# Babam2, BRISC and BRCA1-A complex member 2, Rattus norvegicus

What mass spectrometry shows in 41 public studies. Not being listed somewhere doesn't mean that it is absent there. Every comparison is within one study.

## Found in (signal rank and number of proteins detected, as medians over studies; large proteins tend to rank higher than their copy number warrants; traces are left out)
* cultured neuronal cells [rank 1400 of 6300 (1 study)]
* PC12 cells [rank 1500 of 3600 (3 studies, 1300 to 2300)]
* INS-1E cells [rank 2500 of 10000 (1 study)]
* RCS cells [rank 1600 of 3400 (1 study)]
* spinal cord [rank 2300 of 6200 (3 studies, 520 to 2900)]
* spleen [rank 1500 of 2600 (1 study)]
* thymus [rank 1800 of 3800 (1 study)]
* cerebellar white matter [rank 2100 of 4900 (1 study)]
* lung [rank 2200 of 5100 (3 studies, 1800 to 3200)]
* cerebellum molecular layer [rank 2200 of 5100 (1 study)]
* NR8383 cells [rank 2500 of 6000 (1 study)]
* INS-1 832/13 cells [rank 1900 of 3200 (1 study)]
* left atrium [rank 2600 of 5600 (1 study)]
* right atrium [rank 2600 of 5700 (1 study)]
* hippocampus [rank 3100 of 8000 (3 studies, 2400 to 3600)]
* frontal cortex [rank 2700 of 5800 (2 studies, 2200 to 3200)]
* brain [rank 2700 of 5700 (2 studies, 1800 to 3700)]
* skeletal muscle [rank 2100 of 3400 (1 study)]
* prostate [rank 2300 of 3900 (1 study)]
* left ventricle [rank 2700 of 5400 (1 study)]
* liver [rank 2400 of 4100 (4 studies, 1500 to 4500)]
* cortical neurons [rank 2600 of 4700 (1 study)]
* cardiomyocytes [rank 2900 of 5500 (1 study)]
* right ventricle [rank 2900 of 5300 (1 study)]
* kidney [rank 3100 of 6200 (4 studies, 1900 to 4100)]
* testis [rank 2600 of 4200 (2 studies, 2000 to 3200)]
* primitive heart tube [rank 3600 of 7100 (1 study)]
* INS-1 cells [rank 3100 of 5000 (1 study)]
* heart [rank 3100 of 4600 (5 studies, 2200 to 4200)]
* bone marrow mesenchymal stromal cells [rank 4100 of 7300 (1 study)]
* heart primordium [rank 4100 of 7200 (1 study)]
* neurointermediate lobe of pituitary [rank 4200 of 7400 (2 studies, 3900 to 4600)]

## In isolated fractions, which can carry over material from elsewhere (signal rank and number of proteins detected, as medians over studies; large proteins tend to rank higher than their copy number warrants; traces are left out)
* INS-1E cells, cytoplasm [rank 1600 of 6800 (1 study)]

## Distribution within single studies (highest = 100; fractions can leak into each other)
* fractions of INS-1E cells: cytoplasm 100, whole 52, membranes 39, nucleus 28

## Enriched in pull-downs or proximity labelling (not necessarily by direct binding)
* anti-AKAP2 immunoprecipitations from primary rat cardiac fibroblasts | AKAP2 immunoprecipitation vs control IgG | quantified only in AKAP2 IP (n=3)

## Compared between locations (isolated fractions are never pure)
* Rattus norvegicus INS-1E cells | membrane fraction vs total lysate | 1.7x lower (n=3)
* Rattus norvegicus INS-1E cells | nucleus vs total lysate | 1.8x lower (n=3)